## rpc1 – DNA-directed RNA polymerase III subunit rpc1 in Schizosaccharomyces pombe

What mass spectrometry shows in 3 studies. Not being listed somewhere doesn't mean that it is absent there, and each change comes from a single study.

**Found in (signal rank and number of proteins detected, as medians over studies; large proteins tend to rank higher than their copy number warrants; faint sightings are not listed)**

- cultured cells: no. 1400 of 3600 (1 study)

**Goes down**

- phosphate-free medium for 8 h vs before starvation, in Schizosaccharomyces pombe whole-cell lysates: 1.4x
- phosphate-free medium for 12 h vs before starvation, in Schizosaccharomyces pombe whole-cell lysates: 1.4x
- phosphate-free medium for 24 h vs before starvation, in Schizosaccharomyces pombe whole-cell lysates: 1.3x

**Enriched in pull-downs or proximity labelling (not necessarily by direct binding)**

- GFP-CENP-A (Cnp1) pull-down vs untagged control, in anti-GFP pull-downs of MNase-solubilized chromatin from fission yeast cells: 65x (n=4)
- Hap2-GFP pull-down vs untagged control, in anti-GFP pull-downs from fission yeast cells: quantified only in Hap2-GFP bait (n=3)
- Ino80-3HA pull-down vs untagged control, in anti-HA pull-downs from fission yeast cells: quantified only in Ino80-HA bait (n=3)